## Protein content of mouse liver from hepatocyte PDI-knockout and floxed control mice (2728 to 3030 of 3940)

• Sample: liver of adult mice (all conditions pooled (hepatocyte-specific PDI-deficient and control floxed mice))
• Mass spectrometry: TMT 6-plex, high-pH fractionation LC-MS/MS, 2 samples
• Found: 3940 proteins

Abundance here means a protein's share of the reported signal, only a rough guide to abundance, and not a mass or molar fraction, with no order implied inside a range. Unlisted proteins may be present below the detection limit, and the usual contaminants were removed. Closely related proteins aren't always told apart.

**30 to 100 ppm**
Gene name	Protein id	Protein name
Aak1	Q3UHJ0	AP2-associated protein kinase 1
Aamdc	Q8R0P4	Mth938 domain-containing protein
Abca1	P41233	Phospholipid-transporting ATPase ABCA1
Abcf3	Q8K268	ATP-binding cassette sub-family F member 3
Abracl	Q4KML4	Costars family protein ABRACL
Acap2	Q6ZQK5	Arf-GAP with coiled-coil, ANK repeat and PH domain-containing protein 2
Acbd3	Q8BMP6	Golgi resident protein GCP60
Acmsd	Q8R519	2-amino-3-carboxymuconate-6-semialdehyde decarboxylase
Acnat2	Q8BGG9	Acyl-coenzyme A amino acid N-acyltransferase 2
Acot11	Q8VHQ9	Acyl-coenzyme A thioesterase 11
Acot8	P58137	Acyl-coenzyme A thioesterase 8
Actr1a	P61164	Alpha-centractin
Adck1	Q9D0L4	AarF domain-containing protein kinase 1
Add1	Q9QYC0	Alpha-adducin
Adnp	Q9Z103	Activity-dependent neuroprotector homeobox protein
Afg1l	Q3V384	AFG1-like ATPase
Afg2a	Q3UMC0	ATPase family gene 2 protein homolog A
Ago1/Ago4	Q8CJG1	Protein argonaute-1
Agrn	A2ASQ1	Agrin
Aifm2	Q8BUE4	Ferroptosis suppressor protein 1
Akr1c18	Q8K023	Aldo-keto reductase family 1 member C18
Amdhd2	Q8JZV7	N-acetylglucosamine-6-phosphate deacetylase
Ank3	G5E8K5	Ankyrin-3
Apex1	P28352	DNA repair nuclease/redox regulator APEX1
Apoc3	P33622	Apolipoprotein C-III
Apoo	Q9DCZ4	MICOS complex subunit Mic26
Aprt	P08030	Adenine phosphoribosyltransferase
Arhgap1	Q5FWK3	Rho GTPase-activating protein 1
Arih1	Q9Z1K5	E3 ubiquitin-protein ligase ARIH1
Aspa	Q8R3P0	Aspartoacylase
Atg12	Q9CQY1	Ubiquitin-like protein ATG12
Atp7b	Q64446	Copper-transporting ATPase 2
Bag5	Q8CI32	BAG family molecular chaperone regulator 5
Baiap2l1	Q9DBJ3	BAR/IMD domain-containing adapter protein 2-like 1
Basp1	Q91XV3	Brain acid soluble protein 1
Bcap29	Q61334	B-cell receptor-associated protein 29
Bcl2l13	P59017	Bcl-2-like protein 13
Bin2	D3Z6Q9	Bridging integrator 2
Bloc1s5	Q8R015	Biogenesis of lysosome-related organelles complex 1 subunit 5
Bri3bp	Q8BXV2	BRI3-binding protein
Brox	Q8K2Q7	BRO1 domain-containing protein BROX
Bzw2	Q91VK1	eIF5-mimic protein 1
C2cd2l	Q80X80	Phospholipid transfer protein C2CD2L
C5	P06684	Complement C5
Capns1	O88456	Calpain small subunit 1
Casp7	P97864	Caspase-7
Ccar1	Q8CH18	Cell division cycle and apoptosis regulator protein 1
Ccdc9	Q8VC31	Coiled-coil domain-containing protein 9
Cdk5	P49615	Cyclin-dependent kinase 5
Cemip2	Q5FWI3	Cell surface hyaluronidase
Cert1	Q9EQG9	Ceramide transfer protein
Chmp1b2/Chmp1b1	Q9CQD4	Charged multivesicular body protein 1B2
Chmp7	Q8R1T1	Charged multivesicular body protein 7
Chp1	P61022	Calcineurin B homologous protein 1
Churc1	Q6DG52	Protein Churchill
Clec3b	P43025	Tetranectin
COA4	Q8BT51	Cytochrome c oxidase assembly factor 4 homolog, mitochondrial
Cog3	Q8CI04	Conserved oligomeric Golgi complex subunit 3
Cops8	Q8VBV7	COP9 signalosome complex subunit 8
Cpsf1	Q9EPU4	Cleavage and polyadenylation specificity factor subunit 1
Crkl	P47941	Crk-like protein
Crnkl1	P63154	Crooked neck-like protein 1
Crocc	Q8CJ40	Rootletin
Crp	P14847	C-reactive protein
Csk	P41241	Tyrosine-protein kinase CSK
Csnk1a1	Q8BK63	Casein kinase I isoform alpha
Cstf2	Q8BIQ5	Cleavage stimulation factor subunit 2
Cstf3	Q99LI7	Cleavage stimulation factor subunit 3
Ctif	Q6PEE2	CBP80/20-dependent translation initiation factor
Cul5	Q9D5V5	Cullin-5
Cyp2c55	Q9D816	Cytochrome P450 2C55
Dad1	P61804	Dolichyl-diphosphooligosaccharide--protein glycosyltransferase subunit DAD1
Dctn4	Q8CBY8	Dynactin subunit 4
Ddx27	Q921N6	Probable ATP-dependent RNA helicase DDX27
Depdc7	Q91WS7	DEP domain-containing protein 7
Dhodh	O35435	Dihydroorotate dehydrogenase (quinone), mitochondrial
Dhrs7b	Q99J47	Dehydrogenase/reductase SDR family member 7B
Dock4	P59764	Dedicator of cytokinesis protein 4
Dpy30	Q99LT0	Protein dpy-30 homolog
Dusp3	Q9D7X3	Dual specificity protein phosphatase 3
Dync1i2	O88487	Cytoplasmic dynein 1 intermediate chain 2
Dysf	Q9ESD7	Dysferlin
Eif2ak2	Q03963	Interferon-induced, double-stranded RNA-activated protein kinase
Eif3k	Q9DBZ5	Eukaryotic translation initiation factor 3 subunit K
Elp1	Q7TT37	Elongator complex protein 1
Emc4	Q9CZX9	ER membrane protein complex subunit 4
Ensa	P60840	Alpha-endosulfine
Evl	P70429	Ena/VASP-like protein
Exoc8	Q6PGF7	Exocyst complex component 8
Fads6	Q80UG1	Fatty acid desaturase 6
Faim	Q9WUD8	Fas apoptotic inhibitory molecule 1
Fam114a2	Q8VE88	Protein FAM114A2
Farp2	Q91VS8	FERM, ARHGEF and pleckstrin domain-containing protein 2
Fas	P25446	Tumor necrosis factor receptor superfamily member 6
Fmnl2	A2APV2	Formin-like protein 2
Fmo4	Q8VHG0	Dimethylaniline monooxygenase [N-oxide-forming] 4
Gar1	Q9CY66	H/ACA ribonucleoprotein complex subunit 1
Git2	Q9JLQ2	ARF GTPase-activating protein GIT2
Gmds	Q8K0C9	GDP-mannose 4,6 dehydratase
Gmppa	Q922H4	Mannose-1-phosphate guanylyltransferase regulatory subunit alpha
Gnaq	P21279	Guanine nucleotide-binding protein G(q) subunit alpha
Gnl3	Q8CI11	Guanine nucleotide-binding protein-like 3
Golga7	Q91W53	Golgin subfamily A member 7
Golph3	Q9CRA5	Golgi phosphoprotein 3
Gopc	Q8BH60	Golgi-associated PDZ and coiled-coil motif-containing protein
Gtf2f1	Q3THK3	General transcription factor IIF subunit 1
Gtf3c4	Q8BMQ2	General transcription factor 3C polypeptide 4
H2az2/H2az1	Q3THW5	Histone H2A.V
Hck	P08103	Tyrosine-protein kinase HCK
Herpud1	Q9JJK5	Homocysteine-responsive endoplasmic reticulum-resident ubiquitin-like domain member 1 protein
Hgsnat	Q3UDW8	Heparan-alpha-glucosaminide N-acetyltransferase
Hk1	P17710	Hexokinase-1
Hk3	Q3TRM8	Hexokinase-3
Hmgn1	P18608	Non-histone chromosomal protein HMG-14
Hopx	Q8R1H0	Homeodomain-only protein
Hs1bp3	Q3TC93	HCLS1-binding protein 3
Hsd17b7	O88736	3-keto-steroid reductase/17-beta-hydroxysteroid dehydrogenase 7
Hspa14	Q99M31	Heat shock 70 kDa protein 14
Iba57	Q8CAK1	Iron-sulfur cluster assembly factor IBA57, mitochondrial
Ifit2	Q64112	Interferon-induced protein with tetratricopeptide repeats 2
Ighg2b	P01867	Immunoglobulin heavy constant gamma 2B
Ighm	P01872	Immunoglobulin heavy constant mu
Ilkap	Q8R0F6	Integrin-linked kinase-associated serine/threonine phosphatase 2C
Inpp5f	Q8CDA1	Phosphatidylinositide phosphatase SAC2
Insr	P15208	Insulin receptor
Isyna1	Q9JHU9	Inositol-3-phosphate synthase 1
Itga2b	Q9QUM0	Integrin alpha-IIb
Itgav	P43406	Integrin alpha-V
Kcnk2	P97438	Potassium channel subfamily K member 2
Kif13a	Q9EQW7	Kinesin-like protein KIF13A
Klkb1	P26262	Plasma kallikrein
L3hypdh	Q9CXA2	Trans-L-3-hydroxyproline dehydratase
Lemd2	Q6DVA0	LEM domain-containing protein 2
Lgals3	P16110	Galectin-3
Lgals8	Q9JL15	Galectin-8
Lnpep	Q8C129	Leucyl-cystinyl aminopeptidase
Loxl4	Q924C6	Lysyl oxidase homolog 4
Lpgat1	Q91YX5	Acyl-CoA:lysophosphatidylglycerol acyltransferase 1
Lsm6	P62313	U6 snRNA-associated Sm-like protein LSm6
Lsp1	P19973	Lymphocyte-specific protein 1
Mapk14	P47811	Mitogen-activated protein kinase 14
Mcm6	P97311	DNA replication licensing factor MCM6
Memo1	Q91VH6	Protein MEMO1
Mindy1	Q76LS9	Ubiquitin carboxyl-terminal hydrolase MINDY-1
Mlst8	Q9DCJ1	Target of rapamycin complex subunit LST8
Mlxipl	Q99MZ3	Carbohydrate-responsive element-binding protein
Mob2	Q8VI63	MOB kinase activator 2
Mob4	Q6PEB6	MOB-like protein phocein
Mpc2	Q9D023	Mitochondrial pyruvate carrier 2
Mrpl47	Q8K2Y7	Large ribosomal subunit protein uL29m
Mrpl9	Q99N94	Large ribosomal subunit protein bL9m
Mrps15	Q9DC71	Small ribosomal subunit protein uS15m
Mrps31	Q61733	Small ribosomal subunit protein mS31
Mrps7	Q80X85	Small ribosomal subunit protein uS7m
Mtfr1l	Q9CWE0	Mitochondrial fission regulator 1-like
Myo5b	P21271	Unconventional myosin-Vb
Myorg	Q69ZQ1	Myogenesis-regulating glycosidase
Nat10	Q8K224	RNA cytidine acetyltransferase
Nat9	Q3UG98	Alpha/beta-tubulin-N-acetyltransferase 9
Ncoa5	Q91W39	Nuclear receptor coactivator 5
Ndufaf7	Q9CWG8	Protein arginine methyltransferase NDUFAF7, mitochondrial
Ndufb3	Q9CQZ6	NADH dehydrogenase [ubiquinone] 1 beta subcomplex subunit 3
Nfix	P70257	Nuclear factor 1 X-type
Nfkb1	P25799	Nuclear factor NF-kappa-B p105 subunit
Ngef	Q8CHT1	Ephexin-1
Nptn	P97300	Neuroplastin
Nubpl	Q9CWD8	Iron-sulfur cluster transfer protein NUBPL
Nup93	Q8BJ71	Nuclear pore complex protein Nup93
Oga	Q9EQQ9	Protein O-GlcNAcase
Osbpl9	A2A8Z1	Oxysterol-binding protein-related protein 9
Pex11g	Q6P6M5	Peroxisomal membrane protein 11C
Pex3	Q9QXY9	Peroxisomal biogenesis factor 3
Pfdn6	Q03958	Prefoldin subunit 6
Pfkm	P47857	ATP-dependent 6-phosphofructokinase, muscle type
Pigk	Q9CXY9	GPI-anchor transamidase
Pik3r1	P26450	Phosphatidylinositol 3-kinase regulatory subunit alpha
Pik3r4	Q8VD65	Phosphoinositide 3-kinase regulatory subunit 4
Pip4k2a	O70172	Phosphatidylinositol 5-phosphate 4-kinase type-2 alpha
Plcb3	P51432	1-phosphatidylinositol 4,5-bisphosphate phosphodiesterase beta-3
Plekho2	Q8K124	Pleckstrin homology domain-containing family O member 2
Plod1	Q9R0E2	Procollagen-lysine,2-oxoglutarate 5-dioxygenase 1
Plpp3	Q99JY8	Phospholipid phosphatase 3
Pmvk	Q9D1G2	Phosphomevalonate kinase
Polr2e	Q80UW8	DNA-directed RNA polymerases I, II, and III subunit RPABC1
Pomp	Q9CQT5	Proteasome maturation protein
Ppil2	Q9D787	RING-type E3 ubiquitin-protein ligase PPIL2
Ppl	Q9R269	Periplakin
Ppp1cc	P63087	Serine/threonine-protein phosphatase PP1-gamma catalytic subunit
Ppp6r1	Q7TSI3	Serine/threonine-protein phosphatase 6 regulatory subunit 1
Ppp6r3	Q922D4	Serine/threonine-protein phosphatase 6 regulatory subunit 3
Prkaca	P05132	cAMP-dependent protein kinase catalytic subunit alpha
Prkcd	P28867	Protein kinase C delta type
Proser2	Q8C5R2	Proline and serine-rich protein 2
Prpf6	Q91YR7	Pre-mRNA-processing factor 6
Psmd7	P26516	26S proteasome non-ATPase regulatory subunit 7
Psmg1	Q9JK23	Proteasome assembly chaperone 1
Ptrh2	Q8R2Y8	Peptidyl-tRNA hydrolase 2, mitochondrial
Pum1	Q80U78	Pumilio homolog 1
Q3TQI7	Q3TQI7	Splicing factor C9orf78 homolog
Q5EBG8	Q5EBG8	Uncharacterized protein C1orf50 homolog
Q91Z58	Q91Z58	Uncharacterized protein C6orf132 homolog
Rab3gap1	Q80UJ7	Rab3 GTPase-activating protein catalytic subunit
Rabac1	Q9Z0S9	Prenylated Rab acceptor protein 1
Rabgap1	A2AWA9	Rab GTPase-activating protein 1
Rad50	P70388	DNA repair protein RAD50
Raf1	Q99N57	RAF proto-oncogene serine/threonine-protein kinase
Rbbp6	P97868	E3 ubiquitin-protein ligase RBBP6
Rbks	Q8R1Q9	Ribokinase
Rbm12	Q8R4X3	RNA-binding protein 12
Reep6	Q9JM62	Receptor expression-enhancing protein 6
Rexo4	Q6PAQ4	RNA exonuclease 4
Rheb	Q921J2	GTP-binding protein Rheb
Ripk1	Q60855	Receptor-interacting serine/threonine-protein kinase 1
Rmnd1	Q8CI78	Required for meiotic nuclear division protein 1 homolog
Rnf14	Q9JI90	E3 ubiquitin-protein ligase RNF14
Rnf20	Q5DTM8	E3 ubiquitin-protein ligase BRE1A
Rpap3	Q9D706	RNA polymerase II-associated protein 3
Rpl14	Q9CR57	Large ribosomal subunit protein eL14
Rpl8	P62918	Large ribosomal subunit protein uL2
Rps21	Q9CQR2	Small ribosomal subunit protein eS21
Rxra/Rxrg/Rxrb	P28700	Retinoic acid receptor RXR-alpha
S100a11	P50543	Protein S100-A11
Sae1	Q9R1T2	SUMO-activating enzyme subunit 1
Safb2	Q80YR5	Scaffold attachment factor B2
Sart1	Q9Z315	U4/U6.U5 tri-snRNP-associated protein 1
Scaf1	Q5U4C3	Splicing factor, arginine/serine-rich 19
Serpina3m	Q03734	Serine protease inhibitor A3M
Serpinb1a/Serpinb1c	Q9D154	Leukocyte elastase inhibitor A
Sf3a2	Q62203	Splicing factor 3A subunit 2
Sfxn5	Q925N0	Sideroflexin-5
Sgk2	Q9QZS5	Serine/threonine-protein kinase Sgk2
Sh3bgrl3	Q91VW3	SH3 domain-binding glutamic acid-rich-like protein 3
Sh3glb2	Q8R3V5	Endophilin-B2
Slc22a5/Slc22a21	Q9Z0E8	Organic cation/carnitine transporter 2
Slc25a4	P48962	ADP/ATP translocase 1
Slc25a45	Q8CFJ7	Solute carrier family 25 member 45
Slc27a4	Q91VE0	Long-chain fatty acid transport protein 4
Slc39a14	Q75N73	Metal cation symporter ZIP14
Slco2b1	Q8BXB6	Solute carrier organic anion transporter family member 2B1
Slirp	Q9D8T7	SRA stem-loop-interacting RNA-binding protein, mitochondrial
Smarce1	O54941	SWI/SNF-related matrix-associated actin-dependent regulator of chromatin subfamily E member 1
Snap29	Q9ERB0	Synaptosomal-associated protein 29
Snrpg	P62309	Small nuclear ribonucleoprotein G
Sqle	P52019	Squalene monooxygenase
Srsf2	Q62093	Serine/arginine-rich splicing factor 2
Srsf4	Q8VE97	Serine/arginine-rich splicing factor 4
Ssr3	Q9DCF9	Translocon-associated protein subunit gamma
Ssrp1	Q08943	FACT complex subunit SSRP1
Ssu72	Q9CY97	RNA polymerase II subunit A C-terminal domain phosphatase SSU72
St3gal1	P54751	CMP-N-acetylneuraminate-beta-galactosamide-alpha-2,3-sialyltransferase 1
Stag2	O35638	Cohesin subunit SA-2
Stard7	Q8R1R3	StAR-related lipid transfer protein 7, mitochondrial
Stk24/Stk26	Q99KH8	Serine/threonine-protein kinase 24
Stk38	Q91VJ4	Serine/threonine-protein kinase 38
Stk4	Q9JI11	Serine/threonine-protein kinase 4
Strbp	Q91WM1	Spermatid perinuclear RNA-binding protein
Stx12	Q9ER00	Syntaxin-12
Sult1c2	Q9D939	Sulfotransferase 1C2
Surf1	P09925	Surfeit locus protein 1
Susd2	Q9DBX3	Sushi domain-containing protein 2
Szrd1	Q6NXN1	SUZ RNA-binding domain-containing
Taco1	Q8K0Z7	Translational activator of cytochrome c oxidase 1
Tanc1	Q0VGY8	Protein TANC1
Tbc1d2b	Q3U0J8	TBC1 domain family member 2B
Tbck	Q8BM85	TBC domain-containing protein kinase-like protein
Tcea3	P23881	Transcription elongation factor A protein 3
Thoc6	Q5U4D9	THO complex subunit 6 homolog
Timm23	Q9WTQ8	Mitochondrial import inner membrane translocase subunit Tim23
Tmed9	Q99KF1	Transmembrane emp24 domain-containing protein 9
Tmem135	Q9CYV5	Transmembrane protein 135
Tns2	Q8CGB6	Tensin-2
Tppp	Q7TQD2	Tubulin polymerization-promoting protein
Tradd	Q3U0V2	Tumor necrosis factor receptor type 1-associated DEATH domain protein
Traf6	P70196	TNF receptor-associated factor 6
Trim14	Q8BVW3	Tripartite motif-containing protein 14
Trir	Q9D735	Telomerase RNA component interacting RNase
Trmt1	Q3TX08	tRNA (guanine(26)-N(2))-dimethyltransferase
Trmt10c	Q3UFY8	tRNA methyltransferase 10 homolog C
Trmt6	Q8CE96	tRNA (adenine(58)-N(1))-methyltransferase non-catalytic subunit TRM6
Trnt1	Q8K1J6	CCA tRNA nucleotidyltransferase 1, mitochondrial
Ttn	A2ASS6	Titin
Uap1	Q91YN5	UDP-N-acetylhexosamine pyrophosphorylase
Ube2k	P61087	Ubiquitin-conjugating enzyme E2 K
Ubqln4	Q99NB8	Ubiquilin-4
Ubr3	Q5U430	E3 ubiquitin-protein ligase UBR3
Vamp8	O70404	Vesicle-associated membrane protein 8
Vcam1	P29533	Vascular cell adhesion protein 1
Vipas39	Q8BGQ1	Spermatogenesis-defective protein 39 homolog
Vps26c	O35075	Vacuolar protein sorting-associated protein 26C
Vps28	Q9D1C8	Vacuolar protein sorting-associated protein 28 homolog
Vps45	P97390	Vacuolar protein sorting-associated protein 45
Vps51	Q3UVL4	Vacuolar protein sorting-associated protein 51 homolog
Vps53	Q8CCB4	Vacuolar protein sorting-associated protein 53 homolog
Vtn	P29788	Vitronectin
Wdfy3	Q6VNB8	WD repeat and FYVE domain-containing protein 3
Wdr91	Q7TMQ7	WD repeat-containing protein 91
Wfs1	P56695	Wolframin
Yipf5	Q9EQQ2	Protein YIPF5
Ythdf2	Q91YT7	YTH domain-containing family protein 2
Zfand2b	Q91X58	AN1-type zinc finger protein 2B
Zfyve19	Q9DAZ9	Abscission/NoCut checkpoint regulator
Zranb2	Q9R020	Zinc finger Ran-binding domain-containing protein 2
Zw10	O54692	Centromere/kinetochore protein zw10 homolog